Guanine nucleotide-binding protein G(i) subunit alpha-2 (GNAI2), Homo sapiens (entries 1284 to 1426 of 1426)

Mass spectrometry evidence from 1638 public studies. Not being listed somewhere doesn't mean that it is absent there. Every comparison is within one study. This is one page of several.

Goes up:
TNF plus cycloheximide (4 h) vs before treatment — culture supernatant of human THP-1 cells — 3.1× (n=4)
TNF plus cycloheximide (24 h) vs before treatment — culture supernatant of human THP-1 cells — 2.2× (n=4)
MVA infection (12 h) vs mock-infected (12 h) — PMA-differentiated human THP-1 macrophages — 1.5× (n=2)
MVA infection with cytosine arabinoside (12 h) vs mock-infected (12 h) — PMA-differentiated human THP-1 macrophages — 1.4× (n=2)
squamous cell carcinoma vs basal cell carcinoma — tumour interstitial fluid from human skin tumour biopsies — 1.7× (n=7)
DON plus prostratin vs untreated — human U937 promonocytic cells — 1.3× (n=3)

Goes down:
adrenocortical tumour vs normal adrenal tissue — adrenal gland tissue from children — 1.9× (n=32)
SARS-CoV-2 infection vs mock — primary human brain astrocytes cultured from healthy cortical tissue — 1.4× (n=3)
EBV infection (2 days) vs uninfected — primary B cells isolated from human peripheral blood and cultured — 1.8× (n=3)
EBV infection (4 days) vs uninfected — primary B cells isolated from human peripheral blood and cultured — 2.6× (n=3)
EBV infection (7 days) vs uninfected — primary B cells isolated from human peripheral blood and cultured — 2.8× (n=3)
EBV infection (14 days) vs uninfected — primary B cells isolated from human peripheral blood and cultured — 2.6× (n=3)
EBV infection (28 days) vs uninfected — primary B cells isolated from human peripheral blood and cultured — 2.4× (n=3)
triple-negative breast tumor vs matched adjacent non-tumor tissue — surgically resected breast tissue from patients with triple-negative breast cancer — 1.6× (n=9)
primary colorectal carcinoma vs normal adjacent mucosa — colon tissue of patients with metastatic colorectal cancer — 3.3× (n=4)
wild-type anastellin (30 µM, 24 h) vs untreated — conditioned basal media from primary human coronary artery smooth muscle cells — 2.8× (n=3)
L37AY40A mutant anastellin (30 µM, 24 h) vs untreated — conditioned basal media from primary human coronary artery smooth muscle cells — 2.6× (n=3)
Plasmax vs DMEM culture medium — human CRL-1620 brain cancer cells — 1.6× (n=3)
HCMV infection (72 h) vs mock, in wild-type cells — human HFF-1 foreskin fibroblasts — 1.6× (n=4)
vaccinia virus infection (18 h) vs mock — human HFFF-TERT fibroblasts, cell-surface glycoprotein enrichment — 1.9× (n=2)
JC polyomavirus infection (day 21) vs mock infection — small extracellular vesicles from the supernatant of human iPSC-derived astrocytes — 1.7× (n=4)
JC polyomavirus infection (day 28) vs mock infection — small extracellular vesicles from the supernatant of human iPSC-derived astrocytes — 1.6× (n=4)
ATP6V1E1 knockdown vs non-targeting control — lysosomes isolated by Lyso-IP from human K562 CRISPRi cells (total lysosomal extract) — 1.4× (n=3)
liver metastasis vs normal adjacent colon mucosa — liver tissue of patients with metastatic colorectal cancer vs colon tissue of patients with metastatic colorectal cancer — 2.7× (n=4)
LNCaP prostate cancer cells vs benign RWPE-1 cells, both in MEM — human LNCaP prostate cancer cells vs human RWPE-1 benign prostate epithelial cells — 2.9× (n=3)
lung adenocarcinoma vs matched adjacent normal lung — surgically resected lung tissue from lung adenocarcinoma patients — 3.4× (n=22)
M2 macrophages vs monocytes — monocyte-derived myeloid cells from healthy human blood donors vs monocytes from healthy human blood donors — 1.6× (n=3)
tamoxifen-resistant (TAMR) vs parental, both serum-starved and unstimulated — human MCF7 breast cancer cells — 1.6× (n=3)
tamoxifen-resistant (TAMR) cells with 4-hydroxytamoxifen vs parental cells in normal medium — human MCF7 breast cancer cells — 1.7× (n=3)
CD44 siRNA knockdown vs control — human MDA-MB-468 breast cancer cells — 1.3× (n=3)
formalin-fixed paraffin-embedded vs fresh frozen preservation — WHO grade I meningioma tumour tissue from patients — 2× (n=8)
long-term zinc treatment vs untreated — human PC-3 prostate cancer cells — 1.5× (n=3)
rosiglitazone vs DMSO (8 days) — in vitro differentiated human SGBS adipocytes — 1.6× (n=3)
50 nM IMP1088 for 18 h vs DMSO — membrane protein fraction (Triton X-114 detergent phase) of human SHEP21N neuroblastoma cells — 1.6× (n=3)
ST8Sia2 siRNA silencing vs transfection reagent alone, both infected with T. cruzi — human SH-SY5Y neuroblastoma cells infected with Trypanosoma cruzi — 1.8× (n=3)
leiomyosarcoma vs undifferentiated pleomorphic sarcoma — formalin-fixed paraffin-embedded soft tissue sarcoma tumours from patients — 1.9× (n=10)
CPSF6 knockdown vs non-silencing control, both at 37 °C — human U-2 OS osteosarcoma cells — 1.5× (n=4)
osteoblastic vs osteolytic prostate cancer bone metastasis — decalcified lumbar vertebral cancellous bone from human cadavers — 1.9× (n=14)

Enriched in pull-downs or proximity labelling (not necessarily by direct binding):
CD9-TurboID vs cytosolic TurboID, 240 min biotin — streptavidin pull-downs of biotinylated proteins from CD9-knockout human A549 lung epithelial cells — 4.5× (n=3)
extracellular vesicles vs conditioned medium — extracellular vesicles from primary human adipose-derived stem/stromal cells cultured in serum-free medium vs conditioned medium of primary human adipose-derived stem/stromal cells cultured in serum-free medium — quantified only in ASC vesicles (n=3)
CLN3-HA pull-down in complete medium vs control pull-down — anti-HA immunoprecipitates from human ARPE19 cells with doxycycline-inducible CLN3-HA — 3.2× (n=3)
CLN3-HA pull-down under starvation vs control pull-down — anti-HA immunoprecipitates from human ARPE19 cells with doxycycline-inducible CLN3-HA — 2.5× (n=3)
biotin-labelled surface pull-down vs no-biotin control — surface-biotinylated proteins from immortalized human astrocyte cell line — 18× (n=3)
3xFLAG-AMBRA1 pull-down vs 3xFLAG alone, both with pevonedistat — anti-FLAG pull-downs from human BT-16 atypical teratoid rhabdoid tumor cells — 2.2× (n=5)
extracellular vesicles vs conditioned medium — extracellular vesicles from primary human dermal fibroblasts cultured in serum-free medium vs conditioned medium of primary human dermal fibroblasts cultured in serum-free medium — quantified only in DF vesicles (n=3)
mEGFP-STXBP5 VAMP-like domain pull-down vs mEGFP alone — GFP-nanobody pull-downs from human endothelial cells expressing mEGFP-tagged proteins — 2.2× (n=3)
V5-MOSPD2 pull-down vs untagged control pull-down — anti-V5 nanobody pull-downs from Toxoplasma gondii ME49-infected human foreskin fibroblasts — quantified only in V5-MOSPD2 bait (n=2)
CD47 pull-down vs control vector — anti-HA pull-downs from human glioblastoma cells — 3.4× (n=3)
IQGAP3 promoter region 1 DNA pull-down vs control pull-down — biotinylated DNA pull-downs from nuclear extracts of human glioblastoma stem cells — 6.3× (n=2)
IQGAP3 promoter region 2 DNA pull-down vs control pull-down — biotinylated DNA pull-downs from nuclear extracts of human glioblastoma stem cells — 5.8× (n=2)
MAGOH-Δ37 pull-down vs anti-FLAG control — anti-FLAG pull-downs from human HEK-293 cells — 2.3× (n=3)
BmTyr with Cu labeling vs untransfected — human HEK293T cells, nucleus proximity-labeling samples — 3.6× (n=3)
HA-ACKR3 pull-down vs empty plasmid mock pull-down — anti-HA pull-downs from human HEK293T cells transiently transfected with plasmid — 4.2× (n=3)
with hydroxylamine vs without hydroxylamine — acyl-biotin exchange pull-downs from human HEK293T cells — 16× (n=2)
MCP-HSF1-VIRF2 pull-down vs unfused MCP pull-down — anti-FLAG pull-downs from human HEK293T cells expressing dCas9 and a CXCR4-targeting gRNA — quantified only in HSF1-VIRF2 (n=4)
MCP-BEL1-VP16x2 pull-down vs unfused MCP pull-down — anti-FLAG pull-downs from human HEK293T cells expressing dCas9 and a CXCR4-targeting gRNA — quantified only in BEL1-VP16x2 (n=4)
MCP-VP16x2-BEL1 pull-down vs unfused MCP pull-down — anti-FLAG pull-downs from human HEK293T cells expressing dCas9 and a CXCR4-targeting gRNA — quantified only in VP16x2-BEL1 (n=4)
MCP-E1A-HSF1-MLLx3 pull-down vs unfused MCP pull-down — anti-FLAG pull-downs from human HEK293T cells expressing dCas9 and a CXCR4-targeting gRNA — quantified only in E1A-HSF1-MLLx3 (n=4)
MCP-VIRF2-ICP4-11-MLLx3 pull-down vs unfused MCP pull-down — anti-FLAG pull-downs from human HEK293T cells expressing dCas9 and a CXCR4-targeting gRNA — quantified only in VIRF2-ICP4-MLLx3 (n=4)
NS1 T585E-GFP pull-down vs GFP alone — anti-GFP pull-downs from human Hep3B hepatocellular carcinoma cells — 10× (n=4)
anti-AAK1 IP from wild-type vs AAK1 knockout cells — anti-AAK1 immunoprecipitates from human hTERT RPE1 cells — 7.9× (n=4)
mEGFP-SEC22B pull-down vs mEGFP alone pull-down — GFP-Trap pull-downs from lentivirally transduced human HUVECs — 7.9× (n=3)
hydroxylamine-treated vs no-hydroxylamine control, oleic acid-treated cells — acyl-biotin exchange pull-downs from human umbilical vein endothelial cells (HUVEC) — 8.3× (n=2)
anti-AMPD2 pull-down vs IgG control — pull-downs from human monocytes — quantified only in AMPD2 IP (n=3)
galectin-9 IP vs isotype IgG IP — anti-galectin-9 immunoprecipitates from human monocyte-derived dendritic cells vs anti-IgG isotype control immunoprecipitates from human monocyte-derived dendritic cells — 5.8× (n=3)
EVI1 IP vs IgG IP, in 4x PLASS control cells — anti-EVI1 immunoprecipitates from nuclear lysates of human MUTZ3 cells vs IgG control immunoprecipitates from nuclear lysates of human MUTZ3 cells — quantified only in EVI1 IP PLASS (n=3)
Ac4GalNAz-labelled pull-down vs vehicle (DMSO) pull-down — streptavidin pull-downs of newly synthesized extracellular matrix proteins from human NCI-H358 lung carcinoma cell tumoroids — 2.7× (n=4)
MSLN immunoprecipitation in wild-type vs MSLN knockout cells — anti-mesothelin immunoprecipitates from human NOMO-1 acute myeloid leukemia cells — 32× (n=5)
V5-CT45 pull-down vs V5 alone — anti-V5 pull-downs from human OVCAR5 ovarian cancer cells — 4.5× (n=3)
basolateral biotinylated pull-down vs non-biotinylated background — NeutrAvidin pull-downs from polarized human T84 cell monolayers on transwell inserts — 3× (n=4)
TurboID-RPA2 with blue light vs TurboID-mCherry-Cry2 with blue light — streptavidin pull-downs of biotinylated proteins from human U-2 OS cells expressing TurboID-RPA2-mCherry-Cry2 vs streptavidin pull-downs of biotinylated proteins from human U-2 OS cells expressing TurboID-mCherry-Cry2 — 4.4× (n=6, technical repeats)
TurboID-RPA2 dark vs TurboID-mCherry-Cry2 control — streptavidin pull-downs of biotinylated proteins from human U-2 OS cells expressing TurboID-RPA2-mCherry-Cry2 vs streptavidin pull-downs of biotinylated proteins from human U-2 OS cells expressing TurboID-mCherry-Cry2 — 2.4× (n=6, technical repeats)
biotin-labelled surface pull-down vs no-biotin control — surface-biotinylated proteins from human U-87 MG glioblastoma cells — 26× (n=3)
Cav-1 pull-down vs IgG isotype control pull-down — anti-Cav-1 pull-downs from human XG-21 myeloma cells vs anti-IgG isotype control pull-downs from human XG-21 myeloma cells — 2.8× (n=5)

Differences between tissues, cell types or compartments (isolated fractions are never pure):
embryonal carcinoma cells vs foreskin fibroblasts — Homo sapiens — 2.4× lower (n=3)
primary adipocytes vs stromal vascular fraction — Homo sapiens — 1.6× lower (n=7)
EV-rich SEC fraction vs bulk protein SEC fraction — Homo sapiens ascites — 110× higher (n=12)
density fraction 7 (mitochondria-enriched EVs) vs fraction 4 (endo-lysosomal-enriched EVs) — extracellular vesicles isolated by density gradient from postmortem brain tissue of individuals with Alzheimer's disease — 1.6× lower (n=8)
density fraction 8 vs fraction 1 — extracellular vesicles isolated by density gradient from postmortem brain tissue of individuals with Alzheimer's disease — 1.6× lower (n=5)
immune-enriched vs tumor-enriched cellular neighborhood — archival FFPE triple-negative breast cancer tissue, laser-microdissected cellular neighborhoods — 6× higher (n=4)
CAF secretome vs colorectal cancer cell secretome — Homo sapiens culture medium — 1.4× higher (n=9)
cancer-associated fibroblasts vs cancer cell lines — Homo sapiens — 2.8× higher (n=3)
P1 subpopulation vs unfractionated bulk sEVs — Homo sapiens cardiac progenitor cells extracellular vesicles — 2.6× higher (n=4)
P3 subpopulation vs unfractionated bulk sEVs — Homo sapiens cardiac progenitor cells extracellular vesicles — 1.8× lower (n=4)
P1 vs P2 subpopulation — small extracellular vesicles from human cardiac progenitor cell cultures, SEC-separated — 3.9× higher (n=4)
membrane/organelle fraction vs cytosol, resting cells — Homo sapiens CD4+ T cells — 1.7× higher (n=3)
isolated cerebral vessels vs bulk cortical tissue — cortical brain tissue of healthy adult humans — 3× higher (n=4)
cortical plate vs ventricular zone — microdissected layers of human developing neocortex — 2.5× lower (n=4, technical repeats)
nucleus vs cytoplasm in mock-infected cells — Homo sapiens cultured cells — 52× higher (n=4)
exomeres vs extracellular vesicle pellet, 2D culture — conditioned medium of human DiFi colorectal cancer cells — quantified only in EV pellet 2D (n=3)
supermeres vs extracellular vesicle pellet, 2D culture — conditioned medium of human DiFi colorectal cancer cells — quantified only in EV pellet 2D (n=3)
supermeres vs extracellular vesicle pellet, 3D culture — conditioned medium of human DiFi colorectal cancer cells — quantified only in EV pellet 3D (n=3)
non-vesicular fraction vs small EVs — conditioned medium of human DiFi colorectal cancer cells grown in a 3D hollow-fiber bioreactor — quantified only in Small EVs (n=4)
embryonic stem cells vs foreskin fibroblasts — Homo sapiens — 1.8× lower (n=3)
epithelium overlying fibroblastic foci vs IPF alveoli — laser-capture microdissected formalin-fixed lung tissue from humans — 1.7× lower (n=11)
fibroblasts vs embryonic stem cells — Homo sapiens — 1.9× higher (n=3)
fibroblasts vs iPSCs — Homo sapiens — 1.9× higher (n=3)
foreskin fibroblasts vs H9 embryonic stem cells — Homo sapiens — 1.4× higher (n=3)
foreskin fibroblasts vs HS980 embryonic stem cells — Homo sapiens — 1.4× higher (n=3)
nuclear vs cytoplasmic fraction, mock-infected — Homo sapiens foreskin fibroblasts — 20× higher (n=3)
tumor cell regions vs cancer-associated fibroblast regions — Homo sapiens — 2.7× lower (n=3)
plasma membrane vs crude membrane in HBMEC/ciB cells — Homo sapiens HBMEC/ciB cells — 1.8× higher (n=3)
plasma membrane vs crude membrane in hCMEC/D3 cells — Homo sapiens hCMEC/D3 cells — 1.9× higher (n=3)
immortalized HCMEC/D3 cells vs primary HBMVEC — Homo sapiens — 1.6× lower (n=3)
HCT116 vs HCT15 cells, both with BSA vehicle — Homo sapiens — 1.7× higher (n=6)
nuclear fraction vs cytoplasmic fraction — Homo sapiens HEK293F cells — 3.4× higher (n=4)
hepatic stellate cells vs hepatocytes — Homo sapiens — 2.2× higher (n=3)
HepG2 cells vs PH5CH hepatocytes — Homo sapiens — 1.9× lower (n=3)
HT-29 cells vs iPSCs — Homo sapiens — 1.4× lower (n=3)
HUVECs vs iPSCs — Homo sapiens — 2.8× higher (n=3)
hiPS cells vs HEK293 cells, both carrying inducible KRAB-dCas9 — Homo sapiens — 1.7× higher (n=3)
neurites vs somata, wild-type ZNF804A — Homo sapiens iPSC-derived cortical neurons — 1.6× higher (n=5)
30,000 g pellet vs 10,000 g pellet — extracellular vesicles from conditioned medium of human Jurkat cells — 1.6× higher (n=3)
100,000 g pellet vs 10,000 g pellet — extracellular vesicles from conditioned medium of human Jurkat cells — 2.5× higher (n=3)
KURAMOCHI vs OVSAHO cells — Homo sapiens — 2.9× higher (n=6)
KURAMOCHI vs NIHOVCAR3 cells — Homo sapiens — 1.7× higher (n=6)
KURAMOCHI vs CAOV3 cells — Homo sapiens — 1.6× higher (n=6)
CD44-negative GLAST-negative oligodendrocyte-like cells vs CD44-positive GLAST-positive astrocyte-like cells — sorted cells of the IDH1-mutant astrocytoma-derived line LGG275 after growth factor withdrawal — 2.2× lower (n=3)
liver sinusoidal endothelial cells vs hepatocytes — Homo sapiens — 1.6× higher (n=3)
low-density vs normal-density neutrophils, both from G-CSF-treated donors — Homo sapiens — 1.8× lower (n=6)
low-density vs normal-density neutrophils, both after surgery — Homo sapiens — 1.8× lower (n=4)
MDA-MB-453 exosomes vs MCF7 exosomes — Homo sapiens extracellular vesicles — 1.5× lower (n=4)
extracellular vesicle fraction vs soluble factor fraction — serum-free conditioned medium of human MRC5 lung fibroblasts — 10× higher (n=5)
hSYN1::dTomato+ neurons vs SOX2::EGFP+ progenitors at day 40 — Homo sapiens — 1.3× lower (n=3)
hSYN1::dTomato+ neurons vs SOX2::EGFP+ progenitors at day 60 — Homo sapiens — 1.6× lower (n=3)
hSYN1::dTomato+ neurons vs SOX2::EGFP+ progenitors at day 90 — Homo sapiens — 1.5× lower (n=3)
islets vs exocrine tissue, non-pregnant — Homo sapiens — 1.7× higher (n=6)
stroma vs tumor epithelium — Homo sapiens — 2.4× higher (n=15)
PC3 vs 22RV1 cells, both vehicle controls in full medium — Homo sapiens — 2.3× higher (n=2)
RKO cells vs iPSCs — Homo sapiens — 1.3× higher (n=3)
small extracellular vesicles vs cell lysate — human SW480 colorectal cancer cells — 15× higher (n=3)
large extracellular vesicles vs cell lysate — human SW480 colorectal cancer cells — 16× higher (n=3)
small membrane-bound remnants vs cell lysate — human SW480 colorectal cancer cells — 6.4× higher (n=3)
small extracellular vesicles vs cell lysate — human SW620 colorectal cancer cells — 15× higher (n=3)
large extracellular vesicles vs cell lysate — human SW620 colorectal cancer cells — 16× higher (n=3)
small membrane-bound remnants vs cell lysate — human SW620 colorectal cancer cells — 6.5× higher (n=3)
extracellular vesicles vs whole cell lysate — Homo sapiens trophectoderm stem cells — 21× higher (n=6)
white matter vs cortex in control brain — laser-microdissected formalin-fixed post-mortem human brain tissue — 2.2× higher (n=3)

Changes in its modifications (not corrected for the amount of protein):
K296 ubiquitination (GlyGly on lysine) (P04899): CSK inhibitor (5 min) vs DMSO — human TMD8 B-cell lymphoma cells — 1.9× higher (n=2)
K313 ubiquitylation (GlyGly on lysine) (P04899): atrial fibrillation vs sinus rhythm — left atrial appendage tissue of patients undergoing cardiac valve surgery — 2.4× higher (n=3)
K51 GlyGly(K) remnant of ubiquitin and ISG15 conjugation (P04899): ISG15 knockdown vs control — lipid droplets isolated from oleic acid-treated, Mycobacterium tuberculosis-infected human THP-1 macrophages — 2.1× lower (n=3)
S207 phosphorylation (P04899): 30 min anti-IgM stimulation vs unstimulated, both with DMSO solvent — human BL-2 Burkitt lymphoma cells — 1.5× higher (n=2)
S282 phosphorylation (P04899): 30 min anti-IgM stimulation vs unstimulated, both with DMSO solvent — human BL-2 Burkitt lymphoma cells — 2.6× higher (n=2)